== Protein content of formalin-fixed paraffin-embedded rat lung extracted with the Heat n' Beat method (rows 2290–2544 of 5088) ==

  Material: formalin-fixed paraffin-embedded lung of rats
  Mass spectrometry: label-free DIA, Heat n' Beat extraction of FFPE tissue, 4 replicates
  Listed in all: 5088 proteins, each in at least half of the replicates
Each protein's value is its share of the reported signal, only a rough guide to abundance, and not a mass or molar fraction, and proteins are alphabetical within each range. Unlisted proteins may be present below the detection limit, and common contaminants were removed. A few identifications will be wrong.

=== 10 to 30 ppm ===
symbol	protein id	protein name
Abhd11	D3ZXK4	sn-1-specific diacylglycerol lipase ABHD11
Ablim3	A0A8I6A3Y2	Actin binding LIM protein family, member 3
Acad9	B1WC61	Complex I assembly factor ACAD9, mitochondrial
Acads	P15651	Short-chain specific acyl-CoA dehydrogenase, mitochondrial
Acadsb	P70584	Short/branched chain specific acyl-CoA dehydrogenase, mitochondrial
Acap2	Q5FVC7	Arf-GAP with coiled-coil, ANK repeat and PH domain-containing protein 2
Acy3	Q5M876	N-acyl-aromatic-L-amino acid amidohydrolase (carboxylate-forming)
Adgrf5	Q9WVT0	Adhesion G protein-coupled receptor F5
Adi1	Q562C9	Acireductone dioxygenase
Agl	D4AEH9	Glycogen debranching enzyme
Ahnak2	A0A8I6AAE1	AHNAK nucleoprotein 2
Aimp2	Q32PX2	Aminoacyl tRNA synthase complex-interacting multifunctional protein 2
Ankrd13a	A0A8I5ZL63	Ankyrin repeat domain 13a
Apcs	P23680	Serum amyloid P-component
Aqr	A0A8I6A8T5	RNA helicase aquarius
Arhgef7	O55043	Rho guanine nucleotide exchange factor 7
Aspg	O88202	60 kDa lysophospholipase
Atl3	A0A0G2JSS9	Atlastin GTPase 3
Atp5mk	Q9JJW3	ATP synthase F(0) complex subunit k, mitochondrial
Atp6v0a1	P25286	V-type proton ATPase 116 kDa subunit a 1
Birc6	A0A0G2JZ53	Dual E2 ubiquitin-conjugating enzyme/E3 ubiquitin-protein ligase BIRC6
Bpnt1	Q9Z1N4	3'(2'),5'-bisphosphate nucleotidase 1
C4b	Q6MG90	Complement C4B
Ca5b	Q66HG6	Carbonic anhydrase 5B, mitochondrial
Cars1	A0A8I5Y9V4	Cysteine--tRNA ligase, cytoplasmic
Casp1	P43527	Caspase-1
Cbr3	B2GV72	Carbonyl reductase [NADPH] 3
Cc2d1b	Q5FVK6	Coiled-coil and C2 domain-containing protein 1B
Ccdc124	D3ZUL1	Coiled-coil domain containing 124
Ccdc22	P86182	Coiled-coil domain-containing protein 22
Ccdc40	A0A0G2JUV5	Coiled-coil domain 40 molecular ruler complex subunit
Ccdc50	Q810U0	Coiled-coil domain-containing protein 50
Ccdc93	Q5BJT7	Coiled-coil domain-containing protein 93
Cd163	A0A0G2JVY2	Scavenger receptor cysteine-rich type 1 protein M130
Cd74	P10247	H-2 class II histocompatibility antigen gamma chain
Cdk5rap3	Q9JLH7	CDK5 regulatory subunit-associated protein 3
Ces2c	O70631	Acylcarnitine hydrolase
Cimip2a	Q4QR77	Ciliary microtubule inner protein 2A
Cisd2	D4AAE9	CDGSH iron sulfur domain 2
Ckmt1	A0A0G2K0A9	
Cldn18	A0A8I5Y8A8	
Clpp	M0RAD5	ATP-dependent Clp protease proteolytic subunit
Commd2	D3ZLN7	COMM domain containing 2
Cpne2	A0A0G2K0K1	Copine-2
Cpsf4	Q5FVR7	Cleavage and polyadenylation specificity factor subunit 4
Cpt1b	Q63704	Carnitine O-palmitoyltransferase 1, muscle isoform
Creb1	P15337	Cyclic AMP-responsive element-binding protein 1
Crlf3	M0RDG7	Cytokine receptor-like factor 3
Csad	Q64611	Cysteine sulfinic acid decarboxylase
Cstf3	F1M4W7	Cleavage stimulation factor subunit 3
Cul1	A0A8I5Y0H0	Cullin-1
Cul3	B5DF89	Cullin-3
Cul5	Q9JJ31	Cullin-5
Cybb	Q9ERL1	NADPH oxidase 2
Cygb	Q921A4	Cytoglobin
Dad1	P61805	Dolichyl-diphosphooligosaccharide--protein glycosyltransferase subunit DAD1
Dcps	A0A8J8XPQ6	m7GpppX diphosphatase
Dcxr	Q920P0	L-xylulose reductase
Dhfr	Q920D2	Dihydrofolate reductase
Dhrs11	G3V978	Dehydrogenase/reductase SDR family member 11
Dmd	P11530	Dystrophin
Dnaja4	Q4QR73	DnaJ (Hsp40) homolog, subfamily A, member 4
Dnph1	O35820	5-hydroxymethyl-dUMP N-hydrolase
Dock6	A0A0G2KAH4	Dedicator of cytokinesis 6
Dock7	A0A8I6ACL2	Dedicator of cytokinesis 7
Dtd1	B0K014	D-aminoacyl-tRNA deacylase
Dysf	A0A0G2K7B6	Dysferlin
Eif2a	D3ZUV3	Eukaryotic translation initiation factor 2A
Eif2ak2	Q63184	Interferon-induced, double-stranded RNA-activated protein kinase
Eif3m	A0A8I5XV17	Eukaryotic translation initiation factor 3 subunit M
Eif4g3	A0A8I6APR0	Eukaryotic translation initiation factor 4 gamma, 3
Elp1	F1LP76	Elongator complex protein 1
Emc1	D4A994	ER membrane protein complex subunit 1
ENSRNOG00000066901	A0A8I6A2W1	Histone H2B
ENSRNOG00000069838	M0RCL7	
Epx	D3ZSY4	Eosinophil peroxidase
Erc1	A0A0G2JYT1	ELKS/RAB6-interacting/CAST family member 1
F5	A0A0G2K3W2	Coagulation factor V
Faf1	Q924K2	FAS-associated factor 1
Faf2	Q5BK32	FAS-associated factor 2
Fam114a2	A0A8I6APK7	Family with sequence similarity 114, member A2
Fbxo6	Q923V4	F-box only protein 6
Fcho2	D3ZYR1	F-BAR domain only protein 2
Fyco1	D3Z9D2	FYVE and coiled-coil domain-containing protein 1
Fyn	Q62844	Tyrosine-protein kinase Fyn
Gabarapl2	P60522	Gamma-aminobutyric acid receptor-associated protein-like 2
Gale	P18645	UDP-glucose 4-epimerase
Galns	Q32KJ6	N-acetylgalactosamine-6-sulfatase
Gcdh	A0A8I5ZN89	Glutaryl-CoA dehydrogenase, mitochondrial
Gimap8	Q4KLG2	GTPase IMAP family member 8
Gipc2	Q498D9	PDZ domain-containing protein GIPC2
Gk2	A0A8I6AQ25	
Gla	D3ZJF9	Alpha-galactosidase
Gls	P13264	Glutaminase kidney isoform, mitochondrial
Gmpr	F1LRV6	GMP reductase
Gosr2	O35165	Golgi SNAP receptor complex member 2
Gpx4	P36970	Phospholipid hydroperoxide glutathione peroxidase
Gusb	P06760	Beta-glucuronidase
Gys1	A2RRU1	Glycogen [starch] synthase, muscle
Hacd3	D4ABI7	Very-long-chain (3R)-3-hydroxyacyl-CoA dehydratase
Hbe1l-ps1	A0A8I5ZV52	
Hexa	Q641X3	Beta-hexosaminidase subunit alpha
Hspb6	P97541	Heat shock protein beta-6
Ide	P35559	Insulin-degrading enzyme
Igf2r	A0A8I6AI55	Insulin-like growth factor 2 receptor
Irgm	Q6AYC2	Immunity-related GTPase family M protein
Kidins220	Q9EQG6	Kinase D-interacting substrate of 220 kDa
Larp1	A0A8I6GJC3	La ribonucleoprotein 1, translational regulator
Lgalsl	B4F7A3	Galectin
Lhpp	Q5I0D5	Phospholysine phosphohistidine inorganic pyrophosphate phosphatase
Lratd2	D3ZV96	LRAT domain containing 2
Lrba	A0A0G2JYR4	Lipopolysaccharide-responsive and beige-like anchor protein
Lrch4	A0A8I6GJI5	Leucine-rich repeat and calponin homology domain-containing protein 4
Lrrc57	Q5FVI3	Leucine-rich repeat-containing protein 57
Lsm6	D3ZG07	U6 snRNA-associated Sm-like protein LSm6
Magi3	Q9JK71	Membrane-associated guanylate kinase, WW and PDZ domain-containing protein 3
Man2a1	P28494	Alpha-mannosidase 2
Man2c1	A0A0G2JWT2	Alpha-mannosidase 2C1
Map1b	P15205	Microtubule-associated protein 1B
Map3k20	A0A8I5Y262	Mitogen-activated protein kinase kinase kinase 20
Map6	Q63560	Microtubule-associated protein 6
Mavs	Q66HG9	Mitochondrial antiviral-signaling protein
Mbnl1	A0A0G2JX72	Muscleblind-like splicing regulator 1
Metap1	D3ZE72	Methionine aminopeptidase
Mgst2	A0A8I5ZLK2	Microsomal glutathione S-transferase 2
Misp3	D4A1K4	MISP family member 3
Mlkl	A0A8I5ZV82	Mixed lineage kinase domain-like protein
Mob4	Q9QYW3	MOB-like protein phocein
Mpz	P06907	Myelin protein P0
Mrpl12	D3ZXF9	Large ribosomal subunit protein bL12m
Msi2	A0A8I6AQW7	RNA-binding protein Musashi homolog 2
Msra	Q923M1	Mitochondrial peptide methionine sulfoxide reductase
Mtmr2	A0A8I5ZTB8	
Myg1	Q641W2	MYG1 exonuclease
Myom1	A0A8I6GBP8	Myomesin-1
Myoz3	A0A8I6AKF5	
Naa15	A0A8I6A145	N(alpha)-acetyltransferase 15, NatA auxiliary subunit
Nadk2	Q1HCL7	NAD kinase 2, mitochondrial
Nae1	A0A8I6A0P5	NEDD8-activating enzyme E1 regulatory subunit
Ndufa3	A0A0G2KAA3	NADH dehydrogenase [ubiquinone] 1 alpha subcomplex subunit 3
Ndufb10	D4A0T0	NADH dehydrogenase [ubiquinone] 1 beta subcomplex subunit 10
Ndufb11	D4A7L4	NADH dehydrogenase [ubiquinone] 1 beta subcomplex subunit 11, mitochondrial
Nectin2	A0A8I6A2S9	Nectin cell adhesion molecule 2
Nes	A0A8I6ABC1	Nestin
Nfix	A0A8I6G7L6	Nuclear factor 1
Nlrx1	Q5FVQ8	NLR family member X1
Nmi	A0A8I6A371	N-myc (and STAT) interactor
Nrbp1	A0A8I5ZTU0	Nuclear receptor binding protein 1
Nrdc	D3ZQ59	Nardilysin
Nt5e	P21588	5'-nucleotidase
Nudt14	A0A8I6G8A4	Uridine diphosphate glucose pyrophosphatase NUDT14
Osbpl1a	Q8K4M9	Oxysterol-binding protein-related protein 1
Pabpc2	D4A233	Poly(A) binding protein, cytoplasmic 2
Pafah2	P83006	Platelet-activating factor acetylhydrolase 2, cytoplasmic
Palmd	Q4KM62	Palmdelphin
Parp12	D4A3V3	Protein mono-ADP-ribosyltransferase PARP12
Parp14	F1LZ05	Poly [ADP-ribose] polymerase
Parvb	A0A0G2KB09	Parvin, beta
Patj	F1MAD2	InaD-like protein
Pbxip1	A2VD12	Pre-B-cell leukemia transcription factor-interacting protein 1
Pcbd2	M0RCX0	Thioredoxin domain containing 15
Pcyox1l	A0A8I6A461	
Pdxdc1	A0A1W2Q6L1	Pyridoxal-dependent decarboxylase domain-containing protein 1
Pgm2l1	D3Z955	Phosphoglucomutase 2-like 1
Pin1	A0A8I6AB19	
Pkn2	A0A8I5ZV08	Serine/threonine-protein kinase N2
Plbd1	Q5U2V4	Phospholipase B-like 1
Plbd2	Q4QQW8	Putative phospholipase B-like 2
Plcb4	Q9QW07	1-phosphatidylinositol 4,5-bisphosphate phosphodiesterase beta-4
Plekho2	A0A8I6APP3	
Plpbp	D3ZCA0	Pyridoxal phosphate homeostasis protein
Pmpcb	Q03346	Mitochondrial-processing peptidase subunit beta
Polr2c	Q5EB90	DNA-directed RNA polymerase II subunit RPB3
Polr2d	A0A8I6A2X2	
Pop1	A0A0G2K4R5	POP1 homolog, ribonuclease P/MRP subunit
Ppfibp2	A0A0G2K383	PPFIA binding protein 2
Ppie	A0A0G2K760	Peptidyl-prolyl cis-trans isomerase E
Ppm1b	P35815	Protein phosphatase 1B
Ppp1cc	P63088	Serine/threonine-protein phosphatase PP1-gamma catalytic subunit
Ppp1r12c	A0A0G2K4R1	Protein phosphatase 1 regulatory subunit
Ppp1r18	G3V629	RGD1309543 protein
Ppp2r5c	A0A8I6AKJ3	
Prkacb	P68182	cAMP-dependent protein kinase catalytic subunit beta
Prkra	G3V7J2	Interferon-inducible double-stranded RNA-dependent protein kinase activator A
Prrc2c	A0A8I5Y7A0	Proline-rich coiled-coil 2C
Ptgr1	P97584	Prostaglandin reductase 1
Ptpn12	G3V7Q4	Tyrosine-protein phosphatase non-receptor type 12
Ptprm	A0A0G2K8V0	protein-tyrosine-phosphatase
Ptrh2	Q5XI86	
Pyroxd2	Q68FT3	Pyridine nucleotide-disulfide oxidoreductase domain-containing protein 2
Rab12	P35284	Ras-related protein Rab-12
Rab27a	P23640	Ras-related protein Rab-27A
Rab27b	Q99P74	Ras-related protein Rab-27B
Rabl6	D3ZKQ4	RAB, member RAS oncogene family-like 6
Rbm5	B2GV05	RNA-binding protein 5
Rnase4	O55004	Ribonuclease 4
Rock1	Q63644	Rho-associated protein kinase 1
Rprd1b	B5DEK0	Regulation of nuclear pre-mRNA domain-containing protein
Rraga	Q63486	Ras-related GTP-binding protein A
Rufy1	F1LR42	RUN and FYVE domain-containing protein 1
Rusf1	Q499P8	RUS family member 1
Sart3	D3ZAS8	Spliceosome associated factor 3, U4/U6 recycling protein
Scly	Q68FT9	Selenocysteine lyase
Sdc4	P34901	Syndecan-4
Sec16a	A0A8I5ZTA3	Protein transport protein sec16
Sec24a	A0A0G2JV63	SEC24 homolog A, COPII coat complex component
Sec24d	G3V9S9	SEC24 homolog D, COPII coat complex component
Sepsecs	B2GV97	
Sf3b5	D4A5T1	Splicing factor 3B subunit 5
Sgcd	F1LYS7	Sarcoglycan, delta
Sgsh	A0A8I5ZZ84	N-sulfoglucosamine sulfohydrolase
Siae	A0A0A0MY22	Sialate O-acetylesterase
Sirt2	A0A8L2UN46	NAD-dependent protein deacetylase sirtuin-2
Slc12a2	A0A8I5ZP25	Solute carrier family 12 member 2
Slc9a6	D3ZJ86	Sodium/hydrogen exchanger 6
Slco2a1	A0A0G2JV79	Solute carrier organic anion transporter family member
Smarce1	Q56A18	SWI/SNF-related matrix-associated actin-dependent regulator of chromatin subfamily E member 1
Smpdl3b	Q4V7D9	Acid sphingomyelinase-like phosphodiesterase
Spata18	A0A0H2UHA4	Mitochondria-eating protein
Srp14	A0A8I5Y6U5	Signal recognition particle 14 kDa protein
Srp54	Q6AYB5	Signal recognition particle subunit SRP54
Srp68	B2RYI2	Signal recognition particle subunit SRP68
Srp72	A0A8I5ZUX3	Signal recognition particle subunit SRP72
Stat5b	A0A0G2JSR4	Signal transducer and activator of transcription
Stfa2l3	A0A8I6GLK6	Cystatin domain-containing protein
Stx11	A0A0G2K516	Syntaxin-11
Stxbp2	G3V637	Syntaxin binding protein 2
Suox	A0A8I6ABF6	
Supt4h1	B5DEM7	SPT4 homolog, DSIF elongation factor subunit
Svil	A0A8I6GFU3	Supervillin
Synpo2	A0A8I5ZYK1	
Tacc1	A0A0G2K9K2	Transforming, acidic coiled-coil containing protein 1
Tbcel	A0A8L2QRT5	Tubulin-specific chaperone cofactor E-like protein
Thrap3	Q5M7V8	Thyroid hormone receptor-associated protein 3
Tmed5	Q6QI88	LRRG00120
Tmtc3	D3ZUJ8	dolichyl-phosphate-mannose--protein mannosyltransferase
Tnfaip8l2	Q6AYJ8	Tumor necrosis factor alpha-induced protein 8-like protein 2
Tnik	A0A0G2K490	non-specific serine/threonine protein kinase
Tomm34	A0A8I6AAW4	Mitochondrial import receptor subunit TOM34
Tra2a	A0A8I5ZXL0	Transformer 2 alpha
Trnt1	A0A8I5ZPS5	
Twf2	B0BMY7	Twinfilin actin-binding protein 2
Uba3	A0A8I5Y925	NEDD8-activating enzyme E1 catalytic subunit
Ube2o	A0A8I6A0W6	(E3-independent) E2 ubiquitin-conjugating enzyme
Ubl4a	B2GV38	Ubiquitin-like protein 4A
Ugdh	G3V6C4	UDP-glucose 6-dehydrogenase
Usp15	Q9R085	Ubiquitin carboxyl-terminal hydrolase 15
Usp6nl	A0A8I6A486	USP6 N-terminal-like protein
Usp9x	A0A0G2K2C7	ubiquitinyl hydrolase 1
Vcam1	P29534	Vascular cell adhesion protein 1
Was	G3V9K5	WASP actin nucleation promoting factor
Wnk1	Q9JIH7	Serine/threonine-protein kinase WNK1
Xrn2	D4A914	5'-3' exoribonuclease
Zfr	A0A0H2UHJ5	Zinc finger RNA-binding protein
Zfyve16	D4ADF6	Zinc finger FYVE domain-containing protein 16